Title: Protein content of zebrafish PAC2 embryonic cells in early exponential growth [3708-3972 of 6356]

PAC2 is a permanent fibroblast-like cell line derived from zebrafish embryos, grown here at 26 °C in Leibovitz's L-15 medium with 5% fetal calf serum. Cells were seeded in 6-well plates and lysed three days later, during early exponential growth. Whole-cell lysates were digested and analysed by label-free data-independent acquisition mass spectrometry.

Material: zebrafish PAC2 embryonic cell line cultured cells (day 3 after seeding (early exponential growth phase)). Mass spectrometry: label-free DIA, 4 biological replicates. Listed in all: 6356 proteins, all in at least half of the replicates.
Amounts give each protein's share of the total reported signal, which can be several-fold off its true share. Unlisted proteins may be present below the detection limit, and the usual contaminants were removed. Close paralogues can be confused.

gene_name,description,abundance (ppm)
hyi,Putative hydroxypyruvate isomerase,28
pisd,"Phosphatidylserine decarboxylase proenzyme, mitochondrial",28
rrp7a,Ribosomal RNA-processing protein 7 homolog A,28
hypk,Huntingtin-interacting protein K,27
ctu1,Cytoplasmic tRNA 2-thiolation protein 1,27
gigyf2,GRB10-interacting GYF protein 2,27
gab1,GRB2-associated-binding protein 1 isoform X1,27
yes1,Tyrosine-protein kinase yes,27
dennd10,DENN domain-containing protein 10,27
uevld,Ubiquitin-conjugating enzyme E2 variant 3,27
mpzl1l,Myelin protein zero-like 1 like,27
gtf2b,Transcription initiation factor IIB,27
ptpn23a,Tyrosine-protein phosphatase non-receptor type 23,27
ilrun,Protein ILRUN,27
tmem70,Transmembrane protein 70,27
nucb2a,Nucleobindin 2a,27
parp2,Poly [ADP-ribose] polymerase,27
ankhd1,Ankyrin repeat and KH domain-containing 1,27
cherp,SR-related CTD associated factor 6,27
cpsf2,Cleavage and polyadenylation specificity factor subunit 2,27
srr,L-serine ammonia-lyase,27
chd8,Chromodomain-helicase-DNA-binding protein 8,27
arfgap1,ADP-ribosylation factor GTPase-activating protein 1,27
F1QEM7,Zgc:64189,27
bcl9,B-cell CLL/lymphoma 9 protein isoform X1,27
ahcyl2b,Adenosylhomocysteinase-like 2b,27
rcor1,REST corepressor 1,27
wfdc2,Perlwapin isoform X1,27
A0A8M3AN80,,27
ftsj1,Putative tRNA (cytidine(32)/guanosine(34)-2'-O)-methyltransferase,27
eps15,Epidermal growth factor receptor pathway substrate 15,27
A0A8M9PJR4,,27
cnot9,CCR4-NOT transcription complex subunit 9,27
heatr5b,HEAT repeat-containing protein 5B,27
arf4b,ADP-ribosylation factor,27
txnrd2.2,thioredoxin-disulfide reductase (NADPH),27
wdr33,pre-mRNA 3' end processing protein WDR33,27
tdrd3,Tudor domain-containing protein 3,27
cnn3b,Calponin,27
mrm3a,"rRNA methyltransferase 3A, mitochondrial",27
ppox,Protoporphyrinogen oxidase,27
rab6a,"RAB6A, member RAS oncogene family",27
ncor2,Nuclear receptor corepressor 2,27
golph3b,Golgi phosphoprotein 3,27
rbm34,RNA-binding motif protein 34,27
hibch,"3-hydroxyisobutyryl-CoA hydrolase, mitochondrial",27
rab3il1,Guanine nucleotide exchange factor for Rab-3A isoform X1,27
stim1a,Stromal interaction molecule 1a,27
glb1,Beta-galactosidase,27
dennd4c,DENN domain-containing protein 4C isoform X2,27
kif2a,Kinesin-like protein,27
slc30a7,Zinc transporter 7,27
A0A8M2BDM8,,27
utp3,Something about silencing protein 10,27
ric8a,Chaperone Ric-8A,27
cc2d1a,Coiled-coil and C2 domain-containing protein 1B,27
bpnt2,Inositol monophosphatase 3,27
riok1,Serine/threonine-protein kinase RIO1,27
crebbpb,histone acetyltransferase,27
nosip,Nitric oxide synthase-interacting protein,27
tapbp.1,Novel protein similar to tapasin (Tpsn),27
hmgn7,High mobility group nucleosomal-binding domain 7,27
dmxl2,DmX-like protein 2,27
letm2,Leucine zipper-EF-hand-containing transmembrane protein 2,27
usf2,Upstream stimulatory factor 2,27
abhd14a,Protein ABHD14A,27
ext1b,Exostosin-1b,27
ephb2b,receptor protein-tyrosine kinase,27
tgfbr2b,TGF-beta receptor type-2,27
card19,Caspase recruitment domain-containing protein 19,27
babam2,BRISC and BRCA1-A complex member 2,27
kpna5,Importin subunit alpha-6,27
A0A8M9QJJ8,,27
chchd10,Coiled-coil-helix-coiled-coil-helix domain-containing 10,27
jmjd6,Bifunctional arginine demethylase and lysyl-hydroxylase JMJD6,27
cnot7,CCR4-NOT transcription complex subunit 7,27
fnbp1l,Formin-binding protein 1-like,27
cd68,Macrosialin,26
c1galt1lb,Glycoprotein-N-acetylgalactosamine 3-beta-galactosyltransferase 1-B,26
arpc5lb,Actin-related protein 2/3 complex subunit 5,26
gemin2,Gem-associated protein 2,26
stam2,Signal transducing adapter molecule 2,26
fut8a,"Alpha-(1,6)-fucosyltransferase",26
lrba,Neurobeachin,26
creld2,Cysteine-rich with EGF-like domain protein 2,26
mboat2a,Lysophospholipid acyltransferase 2,26
tsn,Translin,26
nipbla,Nipped-B-like protein A,26
dhrs13b.2,Uncharacterized protein LOC559844,26
cd248a,"CD248 molecule, endosialin a",26
commd6,COMM domain-containing protein 6,26
sdr16c5b,Epidermal retinol dehydrogenase 2,26
rrp8,Ribosomal RNA-processing protein 8,26
A0A8M2BJB1,,26
A0A8M2BJF5,,26
zgc:113348,Uncharacterized protein LOC503599,26
parn,Poly(A)-specific ribonuclease PARN,26
limd2,LIM domain-containing protein 2 isoform X1,26
aarsd1,Alanyl-tRNA editing protein Aarsd1,26
pkz,Protein kinase-containing Z-DNA-binding domains,26
dhx30,ATP-dependent RNA helicase DHX30,26
prkacab,cAMP-dependent protein kinase,26
c18h3orf33,C18h3orf33 homolog (H. sapiens),26
csnk2a1,non-specific serine/threonine protein kinase,26
si:ch211-71n6.4,Carboxylic ester hydrolase,26
arhgap17a,Rho GTPase-activating protein 17,26
LOC108181187,Uncharacterized protein isoform X4,26
ndufc2,NADH dehydrogenase [ubiquinone] 1 subunit C2,26
pdap1b,Pdgfa associated protein 1,26
dlgap4b,"Discs, large (Drosophila) homolog-associated protein 4b",26
cert1a,Ceramide transfer protein,26
dcp1a,5'-(N(7)-methylguanosine 5'-triphospho)-[mRNA] hydrolase,26
numb,Protein numb homolog isoform X2,26
pdk4,Protein-serine/threonine kinase,26
pik3r1,Phosphatidylinositol 3-kinase regulatory subunit alpha,26
mcm3ap,Germinal-center associated nuclear protein,26
vps33a,Vacuolar protein sorting-associated protein 33A,26
nudt14,Uridine diphosphate glucose pyrophosphatase NUDT14,26
vma22,Vacuolar ATPase assembly protein VMA22,26
eif4ba,Eukaryotic translation initiation factor 4B,26
polr1a,DNA-directed RNA polymerase subunit,26
top3b,DNA topoisomerase,26
skic2,"SKI2 homolog, superkiller viralicidic activity 2-like",26
nae1,NEDD8-activating enzyme E1 regulatory subunit,26
chek1,Serine/threonine-protein kinase CHK1,26
celf1,CUGBP Elav-like family member 1 isoform X9,26
mterf3,"Transcription termination factor 3, mitochondrial",26
zgc:173729,Serpin B6,26
ncapd3,Condensin-2 complex subunit D3,26
kdelr2,ER lumen protein-retaining receptor 2,26
cdh10b,Cadherin-10,26
pacsin2,Protein kinase C and casein kinase substrate in neurons 2,26
lrrfip2,Leucine-rich repeat flightless-interacting protein 2,26
A0A8M1Q7X2,,26
sf3b4,Splicing factor 3B subunit 4,26
mhc1zea,Major histocompatibility complex class I ZEA isoform X1,26
camlg,Guided entry of tail-anchored proteins factor,26
pak4,non-specific serine/threonine protein kinase,25
dhx16,Pre-mRNA-splicing factor ATP-dependent RNA helicase DHX16,25
lysmd2,LysM and putative peptidoglycan-binding domain-containing protein 2,25
tent2,Poly(A) RNA polymerase GLD2,25
toe1,Target of EGR1 protein 1,25
A0A8M6Z1L0,,25
cmss1,Protein CMSS1,25
gpr107,Protein GPR107 isoform X1,25
icam3,Intercellular adhesion molecule 1 isoform X1,25
gnl2,Nucleolar GTP-binding protein 2,25
agap3,"Arf-GAP with GTPase, ANK repeat and PH domain-containing protein 3",25
nfkb2,Nuclear factor NF-kappa-B p105 subunit,25
nsmaf,Neutral sphingomyelinase (N-SMase) activation-associated factor,25
gtf2f2a,General transcription factor IIF subunit 2,25
als2b,Alsin isoform X5,25
marc1,Mitochondrial amidoxime-reducing component 1,25
slc4a7,Anion exchange protein,25
A0A8M2B6L5,,25
mrpl1,Large ribosomal subunit protein uL1m,25
vps16,Vacuolar protein sorting-associated protein 16 homolog,25
hsd11b1l,Hydroxysteroid 11-beta-dehydrogenase 1-like protein,25
bsdc1,BSD domain-containing protein 1,25
wdr45b,WD repeat domain phosphoinositide-interacting protein 3,25
tmsb4x,Thymosin beta,25
slc4a11,Solute carrier family 4 member 11,25
A0A8M1PZU4,,25
A0A8M2BJC9,,25
ndufb6,NADH dehydrogenase [ubiquinone] 1 beta subcomplex subunit 6,25
A0A8M2BHG7,,25
derl2,Derlin,25
tmem38b,Trimeric intracellular cation channel type B,25
taf9,"TAF9 RNA polymerase II, TATA box-binding protein (TBP)-associated factor",25
hspb1,Heat shock protein beta-1,25
hmgn6,High mobility group nucleosome-binding domain 6,25
golga4,Golgin subfamily A member 4 isoform X1,25
dctn5,Dynactin subunit 5,25
tfcp2,Alpha-globin transcription factor CP2 isoform X3,25
ccl44,Chemokine (C-C motif) ligand 44,25
gosr1,Golgi SNAP receptor complex member 1,25
wu:fb93h01,Uncharacterized protein isoform X1,25
A0A8M1RH56,,25
ampd2b,AMP deaminase,25
parga,poly(ADP-ribose) glycohydrolase,25
luc7l,RNA-binding protein Luc7-like 1 isoform X1,25
A0A8M6Z706,,25
med17,Mediator of RNA polymerase II transcription subunit 17,25
mrpl28,Large ribosomal subunit protein bL28m,25
sdhc,"Succinate dehydrogenase cytochrome b560 subunit, mitochondrial",25
mpp1,55 kDa erythrocyte membrane protein,25
setdb1b,Histone-lysine N-methyltransferase SETDB1-B,25
stat1a,Signal transducer and activator of transcription,25
snrnp27,U4/U6.U5 small nuclear ribonucleoprotein 27 kDa protein,25
fbxw11a,F-box and WD repeat domain-containing 11-A,25
pias4a,E3 SUMO-protein ligase PIAS4-A,25
A0A8M6YV57,,25
prdm2b,PR domain zinc finger protein 2,25
lyn,Tyrosine-protein kinase,25
tsc2,Tuberin,25
galnt1,Polypeptide N-acetylgalactosaminyltransferase,25
si:ch211-31o18.2,Novel protein,25
A0A8M9QLL1,,25
gadd45gip1,Large ribosomal subunit protein mL64,25
ppfibp1b,PPFIA-binding protein 1b,25
zgc:110366,Uncharacterized protein LOC550476 isoform 1,25
zranb2,Zinc finger Ran-binding domain-containing protein 2,25
mrps18c,Small ribosomal subunit protein bS18m,25
A0A8M1RHJ2,,25
erbb2,Receptor protein-tyrosine kinase,25
sh3pxd2a,SH3 and PX domain-containing protein 2A,25
itpr2,"Inositol 1,4,5-trisphosphate receptor",25
A0A8M3B0U6,,25
kdsr,3-dehydrosphinganine reductase,24
afap1l2,Actin filament-associated protein 1-like 2,24
dhx38,Pre-mRNA-splicing factor ATP-dependent RNA helicase PRP16,24
ndufs4,"NADH dehydrogenase [ubiquinone] iron-sulfur protein 4, mitochondrial",24
ube4a,Ubiquitin conjugation factor E4 A,24
ifi44a1,Interferon-induced protein 44-like,24
lsm6,U6 snRNA-associated Sm-like protein LSm6,24
rpf2,Ribosome production factor 2 homolog,24
A0A8M9QJE9,,24
hace1,E3 ubiquitin-protein ligase HACE1,24
vps26b,Vacuolar protein sorting-associated protein 26B,24
ttc7b,Tetratricopeptide repeat protein 7B,24
utp11,U3 small nucleolar RNA-associated protein 11,24
dnase1l1,Deoxyribonuclease,24
cnot2,CCR4-NOT transcription complex subunit 2,24
extl3,Exostosin-like 3,24
itpr1a,"Inositol 1,4,5-trisphosphate receptor",24
ddx52,ATP-dependent RNA helicase,24
usp12b,Ubiquitin carboxyl-terminal hydrolase,24
cdc40,Pre-mRNA-processing factor 17,24
phf12b,PHD finger protein 12,24
arfgef2,ADP-ribosylation factor guanine nucleotide-exchange factor 2 (brefeldin A-inhibited),24
lars2,leucine--tRNA ligase,24
cept1b,Choline/ethanolaminephosphotransferase 1,24
A0A8M2B4B1,,24
nudcd2,NudC domain-containing 2,24
trip13,Pachytene checkpoint protein 2 homolog,24
A0A8M3B3B0,,24
lamtor1,Ragulator complex protein LAMTOR1,24
tvp23b,Golgi apparatus membrane protein TVP23 homolog,24
nudt6,Nucleoside diphosphate-linked moiety X motif 6,24
A0A8M1RT39,,24
fhip2a,Family with sequence similarity 160 member B1,24
smad1,Mothers against decapentaplegic homolog 1,24
hacl1,2-hydroxyacyl-CoA lyase 1,24
si:dkey-56m19.5,Si:dkey-56m19.5,24
hnrnph1,Heterogeneous nuclear ribonucleoprotein H isoform X1,24
thoc3,THO complex subunit 3,24
zng1,Zinc-regulated GTPase metalloprotein activator 1,24
dido1,Death-inducer obliterator 1,24
mthfr,Methylenetetrahydrofolate reductase (NADPH),24
mdp1,Magnesium-dependent phosphatase 1,24
lman2la,"Lectin, mannose-binding 2-like a",24
map2k4b,mitogen-activated protein kinase kinase,24
trip4,Activating signal cointegrator 1,24
mycbp2,E3 ubiquitin-protein ligase MYCBP2,24
rin2a,Ras and Rab interactor 2,24
A0A8M3AUX4,,24
ltv1,Protein LTV1 homolog,24
tfip11,Tuftelin-interacting protein 11,24
clasrp,CLK4-associating serine/arginine rich protein,24
zgc:65873,UPF0690 protein C1orf52 homolog,24
pcdh1b,Protocadherin 1b,24
paox1,Amine oxidase,24
tmem165,GDT1 family protein,24
marchf6,E3 ubiquitin-protein ligase MARCHF6,24
slc25a28,Mitoferrin-2,24